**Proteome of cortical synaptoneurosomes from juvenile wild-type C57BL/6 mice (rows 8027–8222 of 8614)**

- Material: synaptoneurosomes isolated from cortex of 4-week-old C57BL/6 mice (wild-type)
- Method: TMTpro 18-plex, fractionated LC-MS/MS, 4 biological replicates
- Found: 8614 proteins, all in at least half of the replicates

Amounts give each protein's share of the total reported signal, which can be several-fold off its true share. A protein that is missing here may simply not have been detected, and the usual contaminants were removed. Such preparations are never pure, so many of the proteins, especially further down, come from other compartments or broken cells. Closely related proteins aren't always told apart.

8027. Cyb561, Transmembrane ascorbate-dependent reductase CYB561 [Q60720]	3.5 ppm, usual location: cytoplasmic vesicle and secretory vesicle
8028. Emg1, Ribosomal RNA small subunit methyltransferase NEP1 [O35130]	3.5 ppm, usual location: nucleus and nucleolus
8029. Ttc4, Tetratricopeptide repeat protein 4 [Q8R3H9]	3.5 ppm, found in 2 of 4, usual location: nucleus and nucleoplasm
8030. Mrc2, C-type mannose receptor 2 [Q64449]	3.5 ppm, usual location: membrane
8031. Smyd2, N-lysine methyltransferase SMYD2 [Q8R5A0]	3.5 ppm, usual location: cytoplasm and cytosol
8032. Hmgn2, Non-histone chromosomal protein HMG-17 [P09602]	3.5 ppm, usual location: nucleus and cytoplasm
8033. Xylb, Xylulose kinase [Q3TNA1]	3.4 ppm
8034. Cul7, Cullin-7 [Q8VE73]	3.4 ppm, usual location: cytoplasm and cytoskeleton
8035. Postn, Periostin [Q62009]	3.4 ppm, usual location: Golgi and secreted
8036. Zfpl1, Zinc finger protein-like 1 [Q9DB43]	3.4 ppm, usual location: Golgi
8037. Fam174a, Membrane protein FAM174A [Q9D3L0]	3.4 ppm, usual location: membrane
8038. Pcdhb17, Protocadherin beta 17 [Q91VD8]	3.4 ppm
8039. B4galt3, Beta-1,4-galactosyltransferase 3 [Q91YY2]	3.4 ppm, usual location: Golgi
8040. Brwd1, Bromodomain and WD repeat-containing protein 1 [Q921C3]	3.4 ppm, usual location: cytoplasm and nucleus
8041. Manea, Glycoprotein endo-alpha-1,2-mannosidase [Q6NXH2]	3.4 ppm, usual location: Golgi
8042. Atf7ip, Activating transcription factor 7-interacting protein 1 [Q7TT18]	3.4 ppm, usual location: nucleus
8043. Pcdhb9, Protocadherin beta 9 [E9Q5G2]	3.4 ppm
8044. Apaf1, Apoptotic protease-activating factor 1 [O88879]	3.4 ppm, usual location: cytoplasm
8045. Clic5, Chloride intracellular channel protein 5 [Q8BXK9]	3.4 ppm, usual location: Golgi and cytoplasm
8046. Slc7a6os, Probable RNA polymerase II nuclear localization protein SLC7A6OS [Q7TPE5]	3.4 ppm, usual location: cytoplasm and nucleus
8047. Stab1, Stabilin-1 [Q8R4Y4]	3.4 ppm, usual location: membrane
8048. Dtnbp1, Dysbindin [Q91WZ8]	3.4 ppm, usual location: cytoplasm and cytoplasmic vesicle membrane
8049. Vill, Villin-like protein [Q91YD6]	3.4 ppm
8050. Oma1, Metalloendopeptidase OMA1, mitochondrial [Q9D8H7]	3.4 ppm, usual location: mitochondrion
8051. Gtf2h5, General transcription factor IIH subunit 5 [Q8K2X8]	3.4 ppm, usual location: nucleus and cytoplasm
8052. Id4, DNA-binding protein inhibitor ID-4 [P41139]	3.4 ppm, found in 2 of 4, usual location: nucleus
8053. Tnfaip1, BTB/POZ domain-containing adapter for CUL3-mediated RhoA degradation protein 2 [O70479]	3.4 ppm, usual location: cytoplasm and nucleus
8054. Pcdh20, Protocadherin-20 [Q8BIZ0]	3.4 ppm, found in 2 of 4, usual location: cell membrane
8055. Tctn3, Tectonic-3 [Q8R2Q6]	3.4 ppm, usual location: membrane
8056. Slc9a5, Sodium/hydrogen exchanger 5 [B2RXE2]	3.4 ppm, usual location: cell membrane and recycling endosome membrane
8057. Marchf1, E3 ubiquitin-protein ligase MARCHF1 [Q6NZQ8]	3.4 ppm, usual location: cytoplasmic vesicle membrane and late endosome membrane
8058. Ppp1r14b, Protein phosphatase 1 regulatory subunit 14B [Q62084]	3.4 ppm, usual location: cytoplasm
8059. Adprm, Manganese-dependent ADP-ribose/CDP-alcohol diphosphatase [Q99KS6]	3.3 ppm
8060. Dhx16, Pre-mRNA-splicing factor ATP-dependent RNA helicase DHX16 [G3X8X0]	3.3 ppm
8061. Plekhf1, Pleckstrin homology domain-containing family F member 1 [Q3TB82]	3.3 ppm, found in 2 of 4, usual location: nucleus and cytoplasm
8062. Prr14, Proline-rich protein 14 [Q7TPN9]	3.3 ppm, usual location: chromosome and nucleus
8063. Sall2, Sal-like protein 2 [A0A2I3BQV4]	3.3 ppm
8064. Tmem104, Transmembrane protein 104 [Q3TB48]	3.3 ppm, found in 2 of 4, usual location: membrane
8065. Rcan2, Calcipressin-2 [Q9JHG2]	3.3 ppm
8066. Rab29, Ras-related protein Rab-7L1 [Q91YQ1]	3.3 ppm, usual location: cell membrane and cytoplasm
8067. Mgat1, Alpha-1,3-mannosyl-glycoprotein 2-beta-N-acetylglucosaminyltransferase [P27808]	3.3 ppm, usual location: Golgi and cytoplasm
8068. Wbp4, WW domain-binding protein 4 [Q61048]	3.3 ppm, usual location: nucleus
8069. Pold2, DNA polymerase delta subunit 2 [O35654]	3.3 ppm, usual location: nucleus
8070. Ccnt2, Cyclin-T2 [Q7TQK0]	3.3 ppm, usual location: cytoplasm and perinuclear region
8071. Syt9, Synaptotagmin-9 [Q9R0N9]	3.3 ppm, usual location: cytoplasmic vesicle and secretory vesicle
8072. Gtf2e2, General transcription factor IIE subunit 2 [Q9D902]	3.3 ppm, usual location: nucleus
8073. Tmem74b, Transmembrane protein 74B [A2AU34]	3.3 ppm
8074. Tcirg1, V-type proton ATPase subunit a [Q9JHF5]	3.3 ppm
8075. Yae1d1, Yae1 domain containing 1 [Q9DAY6]	3.3 ppm
8076. Gmeb1, Glucocorticoid modulatory element-binding protein 1 [Q9JL60]	3.3 ppm, usual location: nucleus and cytoplasm
8077. Wac, WW domain-containing adapter protein with coiled-coil [Q924H7]	3.3 ppm, usual location: nucleus
8078. Sema5b, Semaphorin-5B [Q60519]	3.3 ppm, usual location: membrane
8079. Ftsj1, tRNA (cytidine(32)/guanosine(34)-2'-O)-methyltransferase [Q8CBC7]	3.3 ppm, usual location: cytoplasm and nucleus
8080. Rft1, Man(5)GlcNAc(2)-PP-dolichol translocation protein RFT1 [Q8C3B8]	3.2 ppm, usual location: endoplasmic reticulum
8081. Pde7a, High affinity 3',5'-cyclic-AMP phosphodiesterase 7A [P70453]	3.2 ppm, usual location: cytoplasm and cytosol
8082. Leng1, Leukocyte receptor cluster member 1 homolog [Q9DB98]	3.2 ppm
8083. Znf219, Zinc finger protein 219 [Q6IQX8]	3.2 ppm, usual location: nucleus
8084. Chpt1, Cholinephosphotransferase 1 [Q8C025]	3.2 ppm, usual location: Golgi
8085. Cd36, Platelet glycoprotein 4 [Q08857]	3.2 ppm, usual location: cell membrane and apical cell membrane
8086. Tmco6, Transmembrane and coiled-coil domain-containing protein 6 [Q8BQX5]	3.2 ppm, usual location: membrane
8087. Clstn2, Calsyntenin-2 [Q9ER65]	3.2 ppm, usual location: postsynaptic cell membrane and endoplasmic reticulum
8088. Wapl, Wings apart-like protein homolog [Q65Z40]	3.2 ppm, usual location: nucleus and chromosome
8089. Olfml3, Olfactomedin-like protein 3 [Q8BK62]	3.2 ppm, usual location: secreted
8090. Klhl8, Kelch-like protein 8 [P59280]	3.2 ppm
8091. Mex3c/Mex3b, RNA-binding E3 ubiquitin-protein ligase MEX3C [Q05A36]	3.2 ppm, usual location: nucleus and cytoplasm
8092. Ly75, Lymphocyte antigen 75 [Q60767]	3.2 ppm, usual location: membrane
8093. Sdad1, Protein SDA1 homolog [Q80UZ2]	3.2 ppm, usual location: nucleus and nucleolus
8094. Rfc5, Replication factor C subunit 5 [Q9D0F6]	3.2 ppm, usual location: nucleus
8095. Tti2, TELO2-interacting protein 2 [Q8BGV4]	3.2 ppm
8096. Gbp5, Guanylate-binding protein 5 [Q8CFB4]	3.2 ppm, usual location: cytoplasmic vesicle membrane and Golgi
8097. Mfsd5, Molybdate-anion transporter [Q921Y4]	3.2 ppm, found in 2 of 4, usual location: cell membrane
8098. Itpkc, Inositol-trisphosphate 3-kinase C [Q7TS72]	3.2 ppm, usual location: nucleus and cytoplasm
8099. Ap4b1, AP-4 complex subunit beta-1 [Q9WV76]	3.2 ppm, usual location: Golgi
8100. Ncf1, Neutrophil cytosol factor 1 [Q09014]	3.2 ppm, usual location: cytoplasm and cytosol
8101. Dok7, Protein Dok-7 [Q18PE0]	3.2 ppm, usual location: cell membrane and synapse
8102. Rpl22l1, Ribosomal protein eL22-like 1 [Q9D7S7]	3.2 ppm
8103. Frmd3, FERM domain-containing protein 3 [Q8BHD4]	3.2 ppm, usual location: membrane
8104. Pcif1, mRNA (2'-O-methyladenosine-N(6)-)-methyltransferase [P59114]	3.1 ppm, usual location: nucleus
8105. Slc11a2, Natural resistance-associated macrophage protein 2 [P49282]	3.1 ppm, usual location: Golgi and early endosome membrane
8106. Siah1a, E3 ubiquitin-protein ligase SIAH1A [P61092]	3.1 ppm, found in 2 of 4, usual location: cytoplasm and nucleus
8107. Ccnl2, Cyclin-L2 [Q9JJA7]	3.1 ppm, usual location: nucleus and nucleoplasm
8108. Xrcc5, X-ray repair cross-complementing protein 5 [P27641]	3.1 ppm, usual location: nucleus and nucleolus
8109. Stk10, Serine/threonine-protein kinase 10 [O55098]	3.1 ppm, found in 2 of 4, usual location: cell membrane
8110. Sdhaf1, Succinate dehydrogenase assembly factor 1, mitochondrial [Q3U276]	3.1 ppm, usual location: mitochondrion
8111. Tyw3, tRNA wybutosine-synthesizing protein 3 homolog [Q8BSA9]	3.1 ppm
8112. Pyroxd2, Pyridine nucleotide-disulfide oxidoreductase domain-containing protein 2 [Q3U4I7]	3.1 ppm, usual location: mitochondrion
8113. Uck2, Uridine-cytidine kinase 2 [Q99PM9]	3.1 ppm
8114. Pex7, Peroxisomal targeting signal 2 receptor [P97865]	3.1 ppm, usual location: cytoplasm and cytosol
8115. Selenok, Selenoprotein K [Q9JLJ1]	3.1 ppm, found in 2 of 4, usual location: endoplasmic reticulum and cell membrane
8116. Brms1l, Breast cancer metastasis-suppressor 1-like protein [Q3U1T3]	3.1 ppm, usual location: nucleus
8117. Coprs, Coordinator of PRMT5 and differentiation stimulator [Q9CQ13]	3.1 ppm, usual location: nucleus
8118. Mrfap1, MORF4 family-associated protein 1 [Q9CQL7]	3.1 ppm, found in 2 of 4, usual location: nucleus and cytoplasm
8119. Rrp1, Ribosomal RNA processing protein 1 homolog A [P56183]	3 ppm, usual location: nucleus and nucleolus
8120. Msl3, MSL complex subunit 3 [Q9WVG9]	3 ppm, usual location: nucleus
8121. Limd1, LIM domain-containing protein 1 [Q9QXD8]	3 ppm, usual location: cytoplasm and nucleus
8122. Fem1c, Protein fem-1 homolog C [Q8CEF1]	3 ppm
8123. Nfrkb, Nuclear factor related to kappa-B-binding protein [Q6PIJ4]	3 ppm, usual location: nucleus
8124. Trim47, E3 ubiquitin-protein ligase TRIM47 [Q8C0E3]	3 ppm, usual location: cytoplasm and nucleus
8125. Dhdds, Dehydrodolichyl diphosphate synthase complex subunit Dhdds [Q99KU1]	3 ppm, usual location: endoplasmic reticulum
8126. Txnl4b, Thioredoxin-like protein 4B [Q8BUH1]	3 ppm, usual location: nucleus
8127. Foxg1, Forkhead box protein G1 [Q60987]	3 ppm, usual location: nucleus
8128. Stard13, StAR-related lipid transfer protein 13 [Q923Q2]	3 ppm, found in 2 of 4, usual location: cytoplasm and membrane
8129. Chlsn, Cholesin [Q9CXL3]	3 ppm, usual location: secreted
8130. Bloc1s4, Biogenesis of lysosome-related organelles complex 1 subunit 4 [Q8VED2]	3 ppm, usual location: cytoplasm
8131. Mettl1, tRNA (guanine-N(7)-)-methyltransferase [Q9Z120]	3 ppm, usual location: nucleus
8132. Trim67, Tripartite motif-containing protein 67 [Q505D9]	3 ppm, found in 2 of 4, usual location: cytoplasm and cytoskeleton
8133. Pgap4, GPI-N-acetylgalactosamine transferase PGAP4 [Q91YV9]	3 ppm, found in 2 of 4, usual location: Golgi
8134. Marchf7, E3 ubiquitin-protein ligase MARCHF7 [Q9WV66]	3 ppm, usual location: cytoplasm
8135. Gpr180, Integral membrane protein GPR180 [Q8BPS4]	3 ppm, usual location: membrane
8136. Pcdhb20, Protocadherin beta 20 [Q91XZ9]	3 ppm
8137. Arln, Sarcoplasmic/endoplasmic reticulum calcium ATPase regulator ARLN [Q99M08]	3 ppm, usual location: endoplasmic reticulum
8138. Nelfe, Negative elongation factor E [P19426]	3 ppm, usual location: nucleus and chromosome
8139. Shq1, Protein SHQ1 homolog [Q7TMX5]	3 ppm, usual location: cytoplasm and cytosol
8140. Znf865, Zinc finger protein 865 [Q3U3I9]	3 ppm, found in 2 of 4, usual location: nucleus
8141. Slc66a2, Solute carrier family 66 member 2 [Q80XM9]	3 ppm, usual location: membrane
8142. Tut1, Speckle targeted PIP5K1A-regulated poly(A) polymerase [Q8R3F9]	3 ppm, usual location: nucleus and nucleolus
8143. Eif2ak2, Interferon-induced, double-stranded RNA-activated protein kinase [Q03963]	3 ppm, usual location: cytoplasm and nucleus
8144. Cerk, Ceramide kinase [Q8K4Q7]	3 ppm, usual location: cytoplasm and cell membrane
8145. Cluap1, Clusterin-associated protein 1 [Q8R3P7]	3 ppm, found in 2 of 4, usual location: cell projection and cilium
8146. Paqr9, Membrane progesterone receptor epsilon [Q6TCG2]	2.9 ppm, usual location: cell membrane
8147. Plekhh1, Pleckstrin homology domain-containing family H member 1 [Q80TI1]	2.9 ppm, found in 2 of 4
8148. Epm2a, Laforin [Q9WUA5]	2.9 ppm, usual location: cytoplasm and endoplasmic reticulum
8149. Supt20h, Transcription factor SPT20 homolog [Q7TT00]	2.9 ppm
8150. Slc6a20a/Slc6a20b, Sodium- and chloride-dependent transporter XTRP3A [Q8VDB9]	2.9 ppm, usual location: apical cell membrane
8151. Aptx, Aprataxin [Q7TQC5]	2.9 ppm, usual location: nucleus and nucleoplasm
8152. Sgsh, Heparan N-sulfatase [Q9EQ08]	2.9 ppm
8153. Ighmbp2, DNA-binding protein SMUBP-2 [P40694]	2.9 ppm, usual location: nucleus and cytoplasm
8154. Fbn2, Fibrillin-2 [Q61555]	2.9 ppm, usual location: secreted and extracellular space
8155. Patz1, POZ (BTB) and AT hook-containing zinc finger 1 [Q5NBY9]	2.9 ppm, usual location: nucleus
8156. Bbs5, BBSome complex member BBS5 [Q9CZQ9]	2.9 ppm, usual location: cell projection and cilium membrane
8157. Alg14, UDP-N-acetylglucosamine transferase subunit ALG14 [Q9D081]	2.9 ppm, found in 2 of 4, usual location: endoplasmic reticulum
8158. Trh, Pro-thyrotropin-releasing hormone [Q62361]	2.9 ppm, usual location: secreted
8159. Cda, Cytidine deaminase [P56389]	2.9 ppm
8160. Alg6, Dolichyl pyrophosphate Man9GlcNAc2 alpha-1,3-glucosyltransferase [Q3TAE8]	2.9 ppm, found in 2 of 4, usual location: endoplasmic reticulum
8161. Exosc1, Exosome complex component CSL4 [Q9DAA6]	2.9 ppm, usual location: nucleus and nucleolus
8162. Itpkb, Kinase [B2RXC2]	2.9 ppm, found in 2 of 4
8163. Gxylt1, Glucoside xylosyltransferase 1 [Q3UHH8]	2.9 ppm, found in 2 of 4, usual location: membrane
8164. Pgpep1, Pyroglutamyl-peptidase 1 [Q9ESW8]	2.9 ppm, usual location: cytoplasm
8165. Rsl24d1, Probable ribosome biogenesis protein RLP24 [Q99L28]	2.9 ppm, usual location: nucleus and nucleolus
8166. Wdr89, WD repeat-containing protein 89 [Q9D0R9]	2.9 ppm
8167. Bmpr1b, Bone morphogenetic protein receptor type-1B [P36898]	2.9 ppm, usual location: cell membrane
8168. Ostc, Oligosaccharyltransferase complex subunit OSTC [Q78XF5]	2.9 ppm, usual location: endoplasmic reticulum and membrane
8169. Kcnk10, Potassium channel subfamily K member 10 [Q8BUW1]	2.9 ppm, usual location: cell membrane
8170. Gpr107, Protein GPR107 [Q8BUV8]	2.8 ppm, found in 2 of 4, usual location: cell membrane and Golgi
8171. Znf771, Zinc finger protein 771 [Q8BJ90]	2.8 ppm, usual location: nucleus
8172. Pcdhgb1, Protocadherin gamma B1 [Q91XX8]	2.8 ppm
8173. Dpyd, Dihydropyrimidine dehydrogenase [NADP(+)] [Q8CHR6]	2.8 ppm, usual location: cytoplasm
8174. Taf2, Transcription initiation factor TFIID subunit 2 [Q8C176]	2.8 ppm, usual location: nucleus
8175. Fam118a, Protein FAM118A [Q91YN1]	2.8 ppm, usual location: membrane
8176. Carnmt1, Carnosine N-methyltransferase [Q80UY1]	2.8 ppm, usual location: cytoplasm and cytosol
8177. Chpf2, Hexosyltransferase [Q3UU43]	2.8 ppm
8178. Med17, Mediator of RNA polymerase II transcription subunit 17 [Q8VCD5]	2.8 ppm, usual location: nucleus
8179. Tfdp1, Transcription factor Dp-1 [Q08639]	2.8 ppm, usual location: nucleus and cytoplasm
8180. Gkap1, G kinase-anchoring protein 1 [Q9JMB0]	2.8 ppm, usual location: Golgi
8181. Ilrun, Protein ILRUN [Q3TT38]	2.8 ppm, usual location: cytoplasm and nucleus
8182. Ctsh, Pro-cathepsin H [P49935]	2.8 ppm, usual location: lysosome
8183. Gipc3, PDZ domain-containing protein GIPC3 [Q8R5M0]	2.8 ppm
8184. Ntn1/Ntn3, Netrin-1 [O09118]	2.8 ppm, found in 2 of 4, usual location: secreted and cytoplasm
8185. Steap2, Metalloreductase STEAP2 [Q8BWB6]	2.8 ppm, usual location: cell membrane and endosome membrane
8186. Leo1, RNA polymerase-associated protein LEO1 [Q5XJE5]	2.8 ppm, usual location: nucleus
8187. Ext2, Exostosin-2 [P70428]	2.8 ppm, usual location: Golgi and endoplasmic reticulum
8188. Casp6, Caspase-6 [O08738]	2.8 ppm, usual location: cytoplasm and nucleus
8189. Tle3, Transducin-like enhancer protein 3 [Q08122]	2.8 ppm, usual location: nucleus
8190. Gpr26, G-protein coupled receptor 26 [Q8BZA7]	2.8 ppm, found in 2 of 4, usual location: cell membrane
8191. Fnip1, Folliculin-interacting protein 1 [Q68FD7]	2.8 ppm, found in 2 of 4, usual location: lysosome and cytoplasm
8192. Rnf5, E3 ubiquitin-protein ligase RNF5 [O35445]	2.8 ppm, usual location: cell membrane and mitochondrion
8193. Klhdc10, Kelch domain-containing protein 10 [Q6PAR0]	2.8 ppm, usual location: nucleus and cytoplasm
8194. Cep68, Centrosomal protein of 68 kDa [Q8C0D9]	2.7 ppm, found in 2 of 4, usual location: cytoplasm and cytoskeleton
8195. Trim44, Tripartite motif-containing protein 44 [Q9QXA7]	2.7 ppm
8196. Tmem198b, Transmembrane protein 198 [Q8CFU0]	2.7 ppm
8197. Med14, Mediator of RNA polymerase II transcription subunit 14 [A2ABV5]	2.7 ppm, usual location: nucleus
8198. Abhd13, Protein ABHD13 [Q80UX8]	2.7 ppm, found in 2 of 4, usual location: membrane
8199. Samd10, Sterile alpha motif domain-containing protein 10 [Q7TST3]	2.7 ppm, found in 2 of 4
8200. Atp13a3, Polyamine-transporting ATPase 13A3 [Q5XF89]	2.7 ppm, usual location: recycling endosome membrane and early endosome membrane
8201. Tceal1, Transcription elongation factor A protein-like 1 [Q921P9]	2.7 ppm, usual location: nucleus
8202. Arsg, Arylsulfatase G [Q3TYD4]	2.7 ppm, usual location: lysosome
8203. Foxo1, Forkhead box protein O1 [Q9R1E0]	2.7 ppm, usual location: cytoplasm and nucleus
8204. Snip1, Smad nuclear-interacting protein 1 [Q8BIZ6]	2.7 ppm, usual location: nucleus
8205. Sh2b2, SH2B adapter protein 2 [Q9JID9]	2.7 ppm, usual location: cytoplasm and cell membrane
8206. Sfxn2, Sideroflexin-2 [Q925N2]	2.7 ppm, usual location: mitochondrion
8207. Alg8, Dolichyl pyrophosphate Glc1Man9GlcNAc2 alpha-1,3-glucosyltransferase [Q6P8H8]	2.7 ppm, found in 2 of 4, usual location: endoplasmic reticulum
8208. Nr2f6, Nuclear receptor subfamily 2 group F member 6 [P43136]	2.7 ppm, found in 2 of 4, usual location: nucleus
8209. Galnt18, Polypeptide N-acetylgalactosaminyltransferase 18 [Q8K1B9]	2.7 ppm, found in 2 of 4, usual location: Golgi
8210. Emilin1, EMILIN-1 [Q99K41]	2.7 ppm, usual location: secreted and extracellular space
8211. Pcdhgb2, Protocadherin gamma B2 [Q91XX7]	2.7 ppm
8212. Inip, SOSS complex subunit C [Q3TXT3]	2.7 ppm, usual location: nucleus
8213. Mipol1, Mirror-image polydactyly gene 1 protein homolog [Q9D9F8]	2.7 ppm
8214. Mak16, Protein MAK16 homolog [Q8BGS0]	2.7 ppm, found in 2 of 4, usual location: nucleus and nucleolus
8215. Nab2, NGFI-A-binding protein 2 [Q61127]	2.6 ppm, usual location: nucleus
8216. Tor2a, Torsin-2A [Q8R1J9]	2.6 ppm, usual location: endoplasmic reticulum
8217. Scrt1/Scrt2, Transcriptional repressor scratch 1 [Q99M85]	2.6 ppm, usual location: nucleus
8218. Ccnh, Cyclin-H [Q61458]	2.6 ppm, found in 2 of 4, usual location: nucleus
8219. Mettl14, N(6)-adenosine-methyltransferase non-catalytic subunit METTL14 [Q3UIK4]	2.6 ppm, usual location: nucleus
8220. Nopchap1, NOP protein chaperone 1 [Q9CX66]	2.6 ppm, usual location: nucleus
8221. Map3k2, Mitogen-activated protein kinase kinase kinase 2 [Q61083]	2.6 ppm, usual location: cytoplasm and nucleus
8222. Zbtb18, Zinc finger and BTB domain-containing protein 18 [Q9WUK6]	2.6 ppm, usual location: nucleus